== Oryza sativa Small ribosomal subunit protein uS15y (Os08g0117300) [Q69UI1] ==

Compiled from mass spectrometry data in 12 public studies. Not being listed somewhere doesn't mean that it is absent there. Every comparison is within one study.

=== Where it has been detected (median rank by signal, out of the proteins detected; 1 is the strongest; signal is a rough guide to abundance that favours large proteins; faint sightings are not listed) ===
seed — #160 of 6000 (1 study)
shoot (Oryza sativa with Rhizoctonia solani) — #340 of 4300 (1 study)
shoot — #380 of 4300 (1 study)
cultured cells — #320 of 1900 (1 study)
leaf — #620 of 6200 (7 studies, 200 to 5100)
seedling — #600 of 4200 (1 study)
leaf (Oryza sativa with Magnaporthe oryzae) — #940 of 2300 (1 study)
anther — #970 of 1700 (1 study)

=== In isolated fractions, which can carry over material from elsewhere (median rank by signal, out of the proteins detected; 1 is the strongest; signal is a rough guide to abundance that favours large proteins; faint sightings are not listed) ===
shoot, extracellular vesicles — #78 of 3900 (1 study)
shoot, extracellular vesicles (Oryza sativa with Rhizoctonia solani) — #160 of 3300 (1 study)
mature grain, starch granules — #170 of 1200 (1 study)

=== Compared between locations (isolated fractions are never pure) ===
seed vs leaf [Oryza sativa]: 5.8-fold higher (n=3)